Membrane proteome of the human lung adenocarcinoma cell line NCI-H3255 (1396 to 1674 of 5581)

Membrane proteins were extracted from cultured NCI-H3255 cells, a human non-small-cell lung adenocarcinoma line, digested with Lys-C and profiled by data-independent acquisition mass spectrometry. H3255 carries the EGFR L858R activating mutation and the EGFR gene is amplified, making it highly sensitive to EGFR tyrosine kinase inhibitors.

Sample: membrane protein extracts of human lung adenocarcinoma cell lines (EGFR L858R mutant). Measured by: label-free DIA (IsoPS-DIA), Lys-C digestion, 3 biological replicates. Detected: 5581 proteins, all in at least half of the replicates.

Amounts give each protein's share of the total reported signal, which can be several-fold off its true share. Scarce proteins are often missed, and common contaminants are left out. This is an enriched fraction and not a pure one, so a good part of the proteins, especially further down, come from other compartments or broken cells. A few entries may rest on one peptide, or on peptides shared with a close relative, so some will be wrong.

| Rank | Gene | Protein name | Amount (ppm) | Usual location |
| --- | --- | --- | --- | --- |
| 1396 | MTHFD1L | Monofunctional C1-tetrahydrofolate synthase, mitochondrial | 77 | mitochondrion |
| 1397 | DDB1 | DNA damage-binding protein 1 | 77 | cytoplasm and nucleus |
| 1398 | CYP2S1 | Cytochrome P450 2S1 | 77 | endoplasmic reticulum and microsome membrane |
| 1399 | PTDSS2 | Phosphatidylserine synthase 2 | 77 | endoplasmic reticulum |
| 1400 | BID | BH3-interacting domain death agonist | 77 | cytoplasm and mitochondrion |
| 1401 | COX8A | Cytochrome c oxidase subunit 8A, mitochondrial | 77 | mitochondrion |
| 1402 | SLC4A4 | Electrogenic sodium bicarbonate cotransporter 1 | 76 | basolateral cell membrane and cell membrane |
| 1403 | S100A6 | Protein S100-A6 | 76 | nucleus and cytoplasm |
| 1404 | HIGD1A | HIG1 domain family member 1A, mitochondrial | 76 | mitochondrion |
| 1405 | CAMK2D | Calcium/calmodulin-dependent protein kinase type II subunit delta | 76 | cell membrane and sarcolemma |
| 1406 | ENC1 | Ectoderm-neural cortex protein 1 | 76 | nucleus and cytoplasm |
| 1407 | GALNT13 | Polypeptide N-acetylgalactosaminyltransferase 13 | 76 | Golgi |
| 1408 | CDC37 | Hsp90 co-chaperone Cdc37 | 76 | cytoplasm |
| 1409 | FRS2 | Fibroblast growth factor receptor substrate 2 | 76 | endomembrane system |
| 1410 | AIFM1 | Apoptosis-inducing factor 1, mitochondrial | 76 | mitochondrion and cytoplasm |
| 1411 | RPS12 | Small ribosomal subunit protein eS12 | 76 | cytoplasm and nucleus |
| 1412 | RAB15 | Ras-related protein Rab-15 | 75 | cell membrane |
| 1413 | NME2 | Nucleoside diphosphate kinase B | 75 | cytoplasm and cell projection |
| 1414 | KYNU | Kynureninase | 75 | cytoplasm and cytosol |
| 1415 | AGPAT2 | 1-acyl-sn-glycerol-3-phosphate acyltransferase beta | 75 | endoplasmic reticulum |
| 1416 | KPNA2 | Importin subunit alpha-1 | 75 | cytoplasm and nucleus |
| 1417 | PKD2 | Polycystin-2 | 75 | cell projection and cilium membrane |
| 1418 | CHCHD3 | MICOS complex subunit MIC19 | 75 | mitochondrion and cytoplasm |
| 1419 | HSD17B4 | Peroxisomal multifunctional enzyme type 2 | 75 | peroxisome |
| 1420 | TIMM44 | Mitochondrial import inner membrane translocase subunit TIM44 | 75 | mitochondrion |
| 1421 | NUP155 | Nuclear pore complex protein Nup155 | 75 | nucleus and nuclear pore complex |
| 1422 | GOLT1A | Vesicle transport protein GOT1A | 75 | Golgi |
| 1423 | YWHAQ | 14-3-3 protein theta | 75 | cytoplasm |
| 1424 | ACER3 | Alkaline ceramidase 3 | 74 | endoplasmic reticulum and Golgi |
| 1425 | GART | Trifunctional purine biosynthetic protein adenosine-3 | 74 |  |
| 1426 | PSMC6 | 26S proteasome regulatory subunit 10B | 74 | cytoplasm and nucleus |
| 1427 | LAMP3 | Lysosome-associated membrane glycoprotein 3 | 74 | cell surface and lysosome |
| 1428 | ACSS1 | Acetyl-coenzyme A synthetase 2-like, mitochondrial | 74 | mitochondrion |
| 1429 | TMED1 | Transmembrane emp24 domain-containing protein 1 | 74 | cell membrane and endoplasmic reticulum |
| 1430 | SLC12A4 | Solute carrier family 12 member 4 | 74 | cell membrane |
| 1431 | SLC6A9 | Sodium- and chloride-dependent glycine transporter 1 | 74 | cell membrane |
| 1432 | IGF2BP3 | Insulin-like growth factor 2 mRNA-binding protein 3 | 74 | nucleus and cytoplasm |
| 1433 | GDAP1 | Ganglioside-induced differentiation-associated protein 1 | 74 | mitochondrion and cytoplasm |
| 1434 | CYCS | Cytochrome c | 74 | mitochondrion |
| 1435 | SLC25A21 | Mitochondrial 2-oxodicarboxylate carrier | 74 | mitochondrion |
| 1436 | MMP15 | Matrix metalloproteinase-15 | 74 | membrane |
| 1437 | PAM | Peptidyl-glycine alpha-amidating monooxygenase | 73 | cytoplasmic vesicle and secretory vesicle membrane |
| 1438 | PARP14 | Protein mono-ADP-ribosyltransferase PARP14 | 73 | nucleus and cytoplasm |
| 1439 | GTF2I | General transcription factor II-I | 73 | cytoplasm and nucleus |
| 1440 | NAT10 | RNA cytidine acetyltransferase | 73 | nucleus and nucleolus |
| 1441 | SREBF1 | Sterol regulatory element-binding protein 1 | 73 | endoplasmic reticulum and Golgi |
| 1442 | FAHD1 | Oxaloacetate tautomerase FAHD1, mitochondrial | 73 | mitochondrion and cytoplasm |
| 1443 | UGCG | Ceramide glucosyltransferase | 73 | Golgi |
| 1444 | GPRC5A | Retinoic acid-induced protein 3 | 73 | cell membrane and cytoplasmic vesicle membrane |
| 1445 | CAPN1 | Calpain-1 catalytic subunit | 73 | cytoplasm and cell membrane |
| 1446 | TUBA4A | Tubulin alpha-4A chain | 73 | cytoplasm and cytoskeleton |
| 1447 | IARS2 | Isoleucine--tRNA ligase, mitochondrial | 73 | mitochondrion |
| 1448 | PLS3 | Plastin-3 | 73 | cytoplasm |
| 1449 | FRK | Tyrosine-protein kinase FRK | 72 | cytoplasm and nucleus |
| 1450 | STX7 | Syntaxin-7 | 72 | early endosome membrane |
| 1451 | NDUFB4 | NADH dehydrogenase [ubiquinone] 1 beta subcomplex subunit 4 | 72 | mitochondrion |
| 1452 | INPP5A | Inositol polyphosphate-5-phosphatase A | 72 | cell membrane and cell projection |
| 1453 | SPTBN1 | Spectrin beta chain, non-erythrocytic 1 | 72 | cytoplasm and cytoskeleton |
| 1454 | NDUFAF2 | NADH dehydrogenase [ubiquinone] 1 alpha subcomplex assembly factor 2 | 72 | mitochondrion |
| 1455 | POMGNT1 | Protein O-linked-mannose beta-1,2-N-acetylglucosaminyltransferase 1 | 72 | Golgi |
| 1456 | ETFB | Electron transfer flavoprotein subunit beta | 72 | mitochondrion |
| 1457 | GPAT4 | Glycerol-3-phosphate acyltransferase 4 | 72 | endoplasmic reticulum |
| 1458 | SDCBP | Syntenin-1 | 72 | cell junction and focal adhesion |
| 1459 | EWSR1 | RNA-binding protein EWS | 72 | nucleus and cytoplasm |
| 1460 | PLPP3 | Phospholipid phosphatase 3 | 71 | cell membrane and basolateral cell membrane |
| 1461 | SEPTIN11 | Septin-11 | 71 | cytoplasm and cytoskeleton |
| 1462 | TBC1D20 | TBC1 domain family member 20 | 71 | membrane |
| 1463 | TRAM1 | Translocating chain-associated membrane protein 1 | 71 | endoplasmic reticulum |
| 1464 | MBTPS1 | Membrane-bound transcription factor site-1 protease | 71 | endoplasmic reticulum and Golgi |
| 1465 | UBE2N/UBE2NL | Ubiquitin-conjugating enzyme E2 N | 71 | nucleus and cytoplasm |
| 1466 | NDUFA8 | NADH dehydrogenase [ubiquinone] 1 alpha subcomplex subunit 8 | 71 | mitochondrion |
| 1467 | EIF2AK3 | Eukaryotic translation initiation factor 2-alpha kinase 3 | 71 | endoplasmic reticulum |
| 1468 | APOOL | MICOS complex subunit MIC27 | 71 | mitochondrion |
| 1469 | ALG9 | Alpha-1,2-mannosyltransferase ALG9 | 71 | endoplasmic reticulum |
| 1470 | SFXN4 | Sideroflexin-4 | 71 | mitochondrion |
| 1471 | BLVRA | Biliverdin reductase A | 71 | cytoplasm and cytosol |
| 1472 | TRIM59 | Tripartite motif-containing protein 59 | 71 | endoplasmic reticulum |
| 1473 | CLN6 | Ceroid-lipofuscinosis neuronal protein 6 | 71 | endoplasmic reticulum |
| 1474 | ADAM9 | Disintegrin and metalloproteinase domain-containing protein 9 | 70 | cell membrane and secreted |
| 1475 | CRIP2 | Cysteine-rich protein 2 | 70 |  |
| 1476 | TC2N | Tandem C2 domains nuclear protein | 70 | nucleus |
| 1477 | NPM1 | Nucleophosmin | 70 | nucleus and nucleolus |
| 1478 | RABL3 | Rab-like protein 3 | 70 |  |
| 1479 | ACP1 | Low molecular weight phosphotyrosine protein phosphatase | 70 | cytoplasm |
| 1480 | NUP93 | Nuclear pore complex protein Nup93 | 70 | nucleus and nuclear pore complex |
| 1481 | C6orf47 | Uncharacterized protein C6orf47 | 70 |  |
| 1482 | PSMA3 | Proteasome subunit alpha type-3 | 70 | cytoplasm and nucleus |
| 1483 | ATP2A3 | Sarcoplasmic/endoplasmic reticulum calcium ATPase 3 | 70 | nucleus and endoplasmic reticulum |
| 1484 | LARS1 | Leucine--tRNA ligase, cytoplasmic | 70 | cytoplasm |
| 1485 | EPB41L2 | Band 4.1-like protein 2 | 70 | cytoplasm and cytoskeleton |
| 1486 | SLC39A9 | Zinc transporter ZIP9 | 70 | Golgi and cell membrane |
| 1487 | NBAS | NBAS subunit of NRZ tethering complex | 70 | cytoplasm and endoplasmic reticulum |
| 1488 | LRP5 | Low-density lipoprotein receptor-related protein 5 | 70 | membrane and endoplasmic reticulum |
| 1489 | UQCC2 | Ubiquinol-cytochrome c reductase complex assembly factor 2 | 70 | mitochondrion |
| 1490 | ERLEC1 | Endoplasmic reticulum lectin 1 | 70 | endoplasmic reticulum |
| 1491 | GCNT1 | Beta-1,3-galactosyl-O-glycosyl-glycoprotein beta-1,6-N-acetylglucosaminyltransferase | 69 | Golgi |
| 1492 | MTIF2 | Translation initiation factor IF-2, mitochondrial | 69 | mitochondrion |
| 1493 | PGRMC2 | Membrane-associated progesterone receptor component 2 | 69 | membrane and nucleus |
| 1494 | GOLGA7 | Golgin subfamily A member 7 | 69 | Golgi |
| 1495 | TXNDC15 | Thioredoxin domain-containing protein 15 | 69 | cell projection and cilium membrane |
| 1496 | AGPS | Alkyldihydroxyacetonephosphate synthase, peroxisomal | 69 | peroxisome |
| 1497 | MCUR1 | Mitochondrial calcium uniporter regulator 1 | 69 | mitochondrion |
| 1498 | DDX46 | Probable ATP-dependent RNA helicase DDX46 | 69 | nucleus and cajal body |
| 1499 | GSN | Gelsolin | 69 | cytoplasm and cytoskeleton |
| 1500 | CAPN5 | Calpain-5 | 69 |  |
| 1501 | ECPAS | Proteasome adapter and scaffold protein ECM29 | 69 | endoplasmic reticulum and endosome |
| 1502 | EFR3B | Protein EFR3 homolog B | 69 | cell membrane and cytoplasm |
| 1503 | C2CD2 | C2 domain-containing protein 2 | 69 | membrane |
| 1504 | SYT7 | Synaptotagmin-7 | 69 | cell membrane and presynaptic cell membrane |
| 1505 | SLC25A19 | Mitochondrial thiamine pyrophosphate carrier | 69 | mitochondrion |
| 1506 | KARS1 | Lysine--tRNA ligase | 69 | cytoplasm and cytosol |
| 1507 | PSME1 | Proteasome activator complex subunit 1 | 69 |  |
| 1508 | SMC4 | Structural maintenance of chromosomes protein 4 | 69 | nucleus and cytoplasm |
| 1509 | IMPA2 | Inositol monophosphatase 2 | 69 | cytoplasm |
| 1510 | TSPAN14 | Tetraspanin-14 | 68 | cell membrane |
| 1511 | PRKACA | cAMP-dependent protein kinase catalytic subunit alpha | 68 | cytoplasm and cell membrane |
| 1512 | GNG10 | Guanine nucleotide-binding protein G(I)/G(S)/G(O) subunit gamma-10 | 68 | cell membrane |
| 1513 | CPNE8 | Copine-8 | 68 |  |
| 1514 | RAB2B | Ras-related protein Rab-2B | 68 | cell membrane and endoplasmic reticulum |
| 1515 | EIF3L | Eukaryotic translation initiation factor 3 subunit L | 68 | cytoplasm |
| 1516 | LYPLA1 | Acyl-protein thioesterase 1 | 68 | cytoplasm and cell membrane |
| 1517 | MRPL44 | Large ribosomal subunit protein mL44 | 68 | mitochondrion |
| 1518 | STK16 | Serine/threonine-protein kinase 16 | 68 | cytoplasm and perinuclear region |
| 1519 | EIF3A | Eukaryotic translation initiation factor 3 subunit A | 68 | cytoplasm |
| 1520 | AP3D1 | AP-3 complex subunit delta-1 | 68 | cytoplasm and Golgi |
| 1521 | U2SURP | U2 snRNP-associated SURP motif-containing protein | 68 | nucleus |
| 1522 | SLC38A9 | Neutral amino acid transporter 9 | 68 | lysosome and late endosome membrane |
| 1523 | ARAF | Serine/threonine-protein kinase A-Raf | 67 |  |
| 1524 | LONP1 | Lon protease homolog, mitochondrial | 67 | mitochondrion |
| 1525 | DST | Dystonin | 67 | cytoplasm and cytoskeleton |
| 1526 | FZD1 | Frizzled-1 | 67 | cell membrane |
| 1527 | ITPR1 | Inositol 1,4,5-trisphosphate-gated calcium channel ITPR1 | 67 | endoplasmic reticulum and cytoplasmic vesicle |
| 1528 | SRP72 | Signal recognition particle subunit SRP72 | 67 | cytoplasm and endoplasmic reticulum |
| 1529 | SLC25A20 | Mitochondrial carnitine/acylcarnitine carrier protein | 67 | mitochondrion |
| 1530 | EPHA4 | Ephrin type-A receptor 4 | 67 | cell membrane and cell projection |
| 1531 | NXF1 | Nuclear RNA export factor 1 | 67 | nucleus and nucleoplasm |
| 1532 | KDSR | 3-ketodihydrosphingosine reductase | 67 | endoplasmic reticulum |
| 1533 | CLGN | Calmegin | 67 | endoplasmic reticulum |
| 1534 | B4GALNT3 | Beta-1,4-N-acetylgalactosaminyltransferase 3 | 67 | Golgi |
| 1535 | SNRPD1 | Small nuclear ribonucleoprotein Sm D1 | 67 | cytoplasm and cytosol |
| 1536 | SKIC3 | Superkiller complex protein 3 | 67 | cytoplasm and nucleus |
| 1537 | BNIP3 | BCL2/adenovirus E1B 19 kDa protein-interacting protein 3 | 67 | mitochondrion |
| 1538 | ITGA5 | Integrin alpha-5 | 67 | cell membrane and cell junction |
| 1539 | GFPT1 | Glutamine--fructose-6-phosphate aminotransferase [isomerizing] 1 | 67 |  |
| 1540 | NAPSA | Napsin-A | 67 | secreted |
| 1541 | EXOC3 | Exocyst complex component 3 | 67 | cytoplasm and perinuclear region |
| 1542 | RRAGC | Ras-related GTP-binding protein C | 66 | cytoplasm and nucleus |
| 1543 | AP2A1 | AP-2 complex subunit alpha-1 | 66 | cell membrane and membrane |
| 1544 | NDUFS3 | NADH dehydrogenase [ubiquinone] iron-sulfur protein 3, mitochondrial | 66 | mitochondrion |
| 1545 | PPP2R5E | Serine/threonine-protein phosphatase 2A 56 kDa regulatory subunit epsilon isoform | 66 | cytoplasm |
| 1546 | PSMA5 | Proteasome subunit alpha type-5 | 66 | cytoplasm and nucleus |
| 1547 | HRAS | GTPase HRas | 66 | cell membrane and Golgi |
| 1548 | ORMDL3 | ORM1-like protein 3 | 66 | endoplasmic reticulum |
| 1549 | GPR39 | G-protein coupled receptor 39 | 66 | cell membrane |
| 1550 | MFN1 | Mitofusin-1 | 66 | mitochondrion and cytoplasm |
| 1551 | DDX19A | ATP-dependent RNA helicase DDX19A | 66 | cytoplasm and nucleus |
| 1552 | CDC73 | Parafibromin | 66 | nucleus |
| 1553 | EIF5B | Eukaryotic translation initiation factor 5B | 66 | cytoplasm |
| 1554 | SFPQ | Splicing factor, proline- and glutamine-rich | 66 | nucleus and cytoplasm |
| 1555 | LRIG1 | Leucine-rich repeats and immunoglobulin-like domains protein 1 | 66 | cell membrane |
| 1556 | RTCB | RNA-splicing ligase RtcB homolog | 66 | nucleus and cytoplasm |
| 1557 | USP9X | Ubiquitin carboxyl-terminal hydrolase 9X | 66 | cytoplasm and cytosol |
| 1558 | EXOC2 | Exocyst complex component 2 | 66 | midbody and midbody ring |
| 1559 | DDX6 | Probable ATP-dependent RNA helicase DDX6 | 65 | cytoplasm and p-body |
| 1560 | TMEM141 | Transmembrane protein 141 | 65 | membrane |
| 1561 | SCD5 | Stearoyl-CoA desaturase 5 | 65 | endoplasmic reticulum |
| 1562 | MAPK1 | Mitogen-activated protein kinase 1 | 65 | cytoplasm and cytoskeleton |
| 1563 | RHEB | GTP-binding protein Rheb | 65 | endomembrane system and lysosome |
| 1564 | TMEM68 | DGAT1/2-independent enzyme synthesizing storage lipids | 65 | endoplasmic reticulum |
| 1565 | PLOD1 | Procollagen-lysine,2-oxoglutarate 5-dioxygenase 1 | 65 | rough endoplasmic reticulum membrane |
| 1566 | PSAT1 | Phosphoserine aminotransferase | 65 |  |
| 1567 | SH3BP4 | SH3 domain-binding protein 4 | 65 | membrane and clathrin-coated pit |
| 1568 | ADCY3 | Adenylate cyclase type 3 | 65 | cell membrane and cytoplasm |
| 1569 | KCNK5 | Potassium channel subfamily K member 5 | 65 | membrane |
| 1570 | GNA12 | Guanine nucleotide-binding protein subunit alpha-12 | 65 | cell membrane and lateral cell membrane |
| 1571 | NAP1L1 | Nucleosome assembly protein 1-like 1 | 65 | nucleus and melanosome |
| 1572 | TMEM258 | Dolichyl-diphosphooligosaccharide--protein glycosyltransferase subunit TMEM258 | 65 | membrane and endoplasmic reticulum |
| 1573 | PAIP1 | Polyadenylate-binding protein-interacting protein 1 | 65 | cytoplasm |
| 1574 | ANXA3 | Annexin A3 | 65 |  |
| 1575 | TPMT | Thiopurine S-methyltransferase | 65 | cytoplasm |
| 1576 | ETFA | Electron transfer flavoprotein subunit alpha, mitochondrial | 65 | mitochondrion |
| 1577 | U2AF2 | Splicing factor U2AF 65 kDa subunit | 64 | nucleus |
| 1578 | HGSNAT | Heparan-alpha-glucosaminide N-acetyltransferase | 64 | lysosome |
| 1579 | MRPS34 | Small ribosomal subunit protein mS34 | 64 | mitochondrion |
| 1580 | ARFGAP2 | ADP-ribosylation factor GTPase-activating protein 2 | 64 | cytoplasm and Golgi |
| 1581 | SCFD1 | Sec1 family domain-containing protein 1 | 64 | cytoplasm and endoplasmic reticulum |
| 1582 | NAALADL2 | Inactive N-acetylated-alpha-linked acidic dipeptidase-like protein 2 | 64 | membrane |
| 1583 | NOP58 | Nucleolar protein 58 | 64 | nucleus and nucleolus |
| 1584 | SBDS | Ribosome maturation protein SBDS | 64 | cytoplasm and nucleus |
| 1585 | GGH | Gamma-glutamyl hydrolase | 64 | secreted and extracellular space |
| 1586 | TMEM223 | Transmembrane protein 223 | 64 | mitochondrion |
| 1587 | TMEM245 | Transmembrane protein 245 | 64 | membrane |
| 1588 | SCP2 | Sterol carrier protein 2 | 64 | peroxisome and cytoplasm |
| 1589 | NDUFB5 | NADH dehydrogenase [ubiquinone] 1 beta subcomplex subunit 5, mitochondrial | 64 | mitochondrion |
| 1590 | DHRSX | Polyprenol dehydrogenase | 64 | lipid droplet and secreted |
| 1591 | PKP2 | Plakophilin-2 | 64 | nucleus and cell junction |
| 1592 | MT-ND4 | NADH-ubiquinone oxidoreductase chain 4 | 64 | mitochondrion |
| 1593 | ABCA8 | ABC-type organic anion transporter ABCA8 | 64 | cell membrane and basolateral cell membrane |
| 1594 | VRK2 | Serine/threonine-protein kinase VRK2 | 64 | cytoplasm and endoplasmic reticulum |
| 1595 | HCCS | Holocytochrome c-type synthase | 64 | mitochondrion and membrane |
| 1596 | GET3 | ATPase GET3 | 64 | cytoplasm and endoplasmic reticulum |
| 1597 | CCDC167 | Coiled-coil domain-containing protein 167 | 64 | membrane |
| 1598 | RAB17 | Ras-related protein Rab-17 | 63 | recycling endosome membrane and melanosome |
| 1599 | CHST14 | Carbohydrate sulfotransferase 14 | 63 | Golgi |
| 1600 | ABHD17C | Alpha/beta hydrolase domain-containing protein 17C | 63 | recycling endosome membrane and cell projection |
| 1601 | GULP1 | PTB domain-containing engulfment adapter protein 1 | 63 | cytoplasm |
| 1602 | MARCHF5 | E3 ubiquitin-protein ligase MARCHF5 | 63 | mitochondrion and endoplasmic reticulum |
| 1603 | LPAR1 | Lysophosphatidic acid receptor 1 | 63 | cell surface and cell membrane |
| 1604 | NDUFB8 | NADH dehydrogenase [ubiquinone] 1 beta subcomplex subunit 8, mitochondrial | 63 | mitochondrion |
| 1605 | EBNA1BP2 | Probable rRNA-processing protein EBP2 | 63 | nucleus and nucleolus |
| 1606 | WDHD1 | WD repeat and HMG-box DNA-binding protein 1 | 63 | nucleus and nucleoplasm |
| 1607 | GNL3 | Guanine nucleotide-binding protein-like 3 | 63 | nucleus and nucleolus |
| 1608 | IMMP2L | Mitochondrial inner membrane protease subunit 2 | 63 | mitochondrion |
| 1609 | SLC9A8 | Sodium/hydrogen exchanger 8 | 63 | Golgi and endosome |
| 1610 | ADORA1 | Adenosine receptor A1 | 63 | cell membrane |
| 1611 | TARS1 | Threonine--tRNA ligase 1, cytoplasmic | 63 | cytoplasm |
| 1612 | EVPL | Envoplakin | 63 | cell junction and desmosome |
| 1613 | OSTM1 | Osteopetrosis-associated transmembrane protein 1 | 63 | lysosome |
| 1614 | TMEM126B | Complex I assembly factor TMEM126B, mitochondrial | 62 | mitochondrion |
| 1615 | IDH3B | Isocitrate dehydrogenase [NAD] subunit beta, mitochondrial | 62 | mitochondrion |
| 1616 | UBAC2 | Ubiquitin-associated domain-containing protein 2 | 62 | endoplasmic reticulum |
| 1617 | SPG11 | Spatacsin | 62 | cytoplasm and cytosol |
| 1618 | DDX56 | Probable ATP-dependent RNA helicase DDX56 | 62 | nucleus and nucleolus |
| 1619 | ARF5 | ADP-ribosylation factor 5 | 62 | Golgi and cytoplasm |
| 1620 | DDX1 | ATP-dependent RNA helicase DDX1 | 62 | nucleus and cytoplasm |
| 1621 | GRAMD2B | GRAM domain-containing protein 2B | 62 |  |
| 1622 | NSUN2 | RNA cytosine C(5)-methyltransferase NSUN2 | 62 | nucleus and nucleolus |
| 1623 | ARVCF | Splicing regulator ARVCF | 62 | cell junction and adherens junction |
| 1624 | LAMC1 | Laminin subunit gamma-1 | 62 | secreted and extracellular space |
| 1625 | MSH6 | DNA mismatch repair protein Msh6 | 62 | nucleus and chromosome |
| 1626 | FARP1 | FERM, ARHGEF and pleckstrin domain-containing protein 1 | 62 | cell membrane and synapse |
| 1627 | SLC2A10 | Solute carrier family 2, facilitated glucose transporter member 10 | 62 | endomembrane system and cytoplasm |
| 1628 | CORO1B | Coronin-1B | 61 | cytoplasm and cytoskeleton |
| 1629 | SLC46A1 | Proton-coupled folate transporter | 61 | cell membrane and apical cell membrane |
| 1630 | RFT1 | Man(5)GlcNAc(2)-PP-dolichol translocation protein RFT1 | 61 | endoplasmic reticulum |
| 1631 | PRPS1 | Ribose-phosphate pyrophosphokinase 1 | 61 |  |
| 1632 | CCDC22 | Coiled-coil domain-containing protein 22 | 61 | endosome and cytoplasm |
| 1633 | SKIC8 | Superkiller complex protein 8 | 61 | nucleus and cytoplasm |
| 1634 | TMPRSS11E | Transmembrane protease serine 11E | 61 | cell membrane and secreted |
| 1635 | FLVCR1 | Choline/ethanolamine transporter FLVCR1 | 61 | cell membrane and mitochondrion |
| 1636 | TMEM168 | Transmembrane protein 168 | 61 | nucleus |
| 1637 | DDRGK1 | DDRGK domain-containing protein 1 | 61 | endoplasmic reticulum |
| 1638 | SLC30A9 | Proton-coupled zinc antiporter SLC30A9, mitochondrial | 61 | mitochondrion and nucleus |
| 1639 | LRRC8E | Volume-regulated anion channel subunit LRRC8E | 61 | cell membrane and endoplasmic reticulum |
| 1640 | LY6E | Lymphocyte antigen 6E | 61 | cell membrane |
| 1641 | ADIPOR1 | Adiponectin receptor protein 1 | 61 | cell membrane |
| 1642 | B3GALT6 | Beta-1,3-galactosyltransferase 6 | 60 | Golgi |
| 1643 | SMPD4 | Sphingomyelin phosphodiesterase 4 | 60 | endoplasmic reticulum and Golgi |
| 1644 | SLCO2A1 | Solute carrier organic anion transporter family member 2A1 | 60 | cell membrane and basal cell membrane |
| 1645 | CLDND1 | Claudin domain-containing protein 1 | 60 | cell junction and tight junction |
| 1646 | SLC25A29 | Mitochondrial basic amino acids transporter | 60 | mitochondrion |
| 1647 | EIF3I | Eukaryotic translation initiation factor 3 subunit I | 60 | cytoplasm |
| 1648 | ACOT8 | Acyl-coenzyme A thioesterase 8 | 60 | peroxisome |
| 1649 | OXSR1 | Serine/threonine-protein kinase OSR1 | 60 | cytoplasm |
| 1650 | CELSR1 | Cadherin EGF LAG seven-pass G-type receptor 1 | 60 | cell membrane |
| 1651 | ELOVL5 | Very long chain fatty acid elongase 5 | 60 | endoplasmic reticulum and cell projection |
| 1652 | SGMS2 | Phosphatidylcholine:ceramide cholinephosphotransferase 2 | 60 | cell membrane and Golgi |
| 1653 | TMEM120B | Transmembrane protein 120B | 60 | nucleus |
| 1654 | SMIM8 | Small integral membrane protein 8 | 60 | membrane |
| 1655 | JAGN1 | Protein jagunal homolog 1 | 60 | endoplasmic reticulum |
| 1656 | B2M | Beta-2-microglobulin | 60 | secreted and cell surface |
| 1657 | SMARCD2 | SWI/SNF-related matrix-associated actin-dependent regulator of chromatin subfamily D member 2 | 60 | nucleus |
| 1658 | HMGCL | Hydroxymethylglutaryl-CoA lyase, mitochondrial | 60 | mitochondrion and peroxisome |
| 1659 | TRIM25 | E3 ubiquitin/ISG15 ligase TRIM25 | 60 | cytoplasm and stress granule |
| 1660 | NSUN5 | 28S rRNA (cytosine-C(5))-methyltransferase | 60 | nucleus and nucleolus |
| 1661 | MRPL15 | Large ribosomal subunit protein uL15m | 59 | mitochondrion |
| 1662 | ERGIC2 | Endoplasmic reticulum-Golgi intermediate compartment protein 2 | 59 | endoplasmic reticulum and Golgi |
| 1663 | TOMM7 | Mitochondrial import receptor subunit TOM7 homolog | 59 | mitochondrion |
| 1664 | YIF1A | Protein YIF1A | 59 | endoplasmic reticulum and Golgi |
| 1665 | TXNDC11 | Thioredoxin domain-containing protein 11 | 59 | endoplasmic reticulum |
| 1666 | IL6ST | Interleukin-6 receptor subunit beta | 59 | cell membrane and secreted |
| 1667 | CHRM3 | Muscarinic acetylcholine receptor M3 | 59 | cell membrane and postsynaptic cell membrane |
| 1668 | MRPL35 | Large ribosomal subunit protein bL35m | 59 | mitochondrion |
| 1669 | NDUFA10 | NADH dehydrogenase [ubiquinone] 1 alpha subcomplex subunit 10, mitochondrial | 59 | mitochondrion |
| 1670 | NDUFA6 | NADH dehydrogenase [ubiquinone] 1 alpha subcomplex subunit 6 | 59 | mitochondrion |
| 1671 | AHNAK2 | Protein AHNAK2 | 59 | nucleus |
| 1672 | TTMP | TPA-induced transmembrane protein | 58 | endoplasmic reticulum and cell membrane |
| 1673 | ACAA1 | 3-ketoacyl-CoA thiolase, peroxisomal | 58 | peroxisome |
| 1674 | MYORG | Myogenesis-regulating glycosidase | 58 | nucleus and endoplasmic reticulum |